pvdH, Diaminobutyrate-2-oxoglutarate transaminase in Pseudomonas putida

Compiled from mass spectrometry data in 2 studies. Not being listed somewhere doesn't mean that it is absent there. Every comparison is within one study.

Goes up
0.5 uM PQQ vs DMSO, start-phase culture [Pseudomonas putida KT2440 cells]: 2.1× (n=4)
50 uM PQQ vs DMSO, start-phase culture [Pseudomonas putida KT2440 cells]: 2.2× (n=4)
acetate vs glucose as sole carbon source [rhamnolipid-producing Pseudomonas putida JAG1 (KT2440 derivative) cells grown in M9 mineral medium]: 4.9× (n=5)